== plsX, Phosphate acyltransferase in Pseudomonas aeruginosa ==

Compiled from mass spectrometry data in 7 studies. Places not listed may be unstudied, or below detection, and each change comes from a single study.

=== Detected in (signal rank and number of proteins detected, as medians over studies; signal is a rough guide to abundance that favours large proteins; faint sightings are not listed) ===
- pellicle biofilm: no. 1000 of 1800 (1 study)
- cultured cells (Pseudomonas aeruginosa with Pseudomonas phage WCHPA-P1): no. 2000 of 3400 (1 study)
- cultured cells: no. 2400 of 3900 (3 studies, 1300 to 2500)

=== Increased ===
- Pseudomonas aeruginosa UCBPP-PA14 cells in MOPS minimal medium | nutrient-replete growth vs 48 h nitrogen starvation | 2x (n=4)

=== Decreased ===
- Pseudomonas aeruginosa PA14 liquid cultures | 10 h vs 1 h of growth | 1.5x (n=4)

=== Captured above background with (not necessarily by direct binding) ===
- probe-labelled, biotin-enriched proteins from Pseudomonas aeruginosa PAO1 cells | heme probe IW39 vs DMSO, cells grown in minimal medium | 2x (n=4)
- probe-labelled, biotin-enriched proteins from Pseudomonas aeruginosa PAO1 cells | heme probe IW28 vs DMSO | 3.2x (n=4)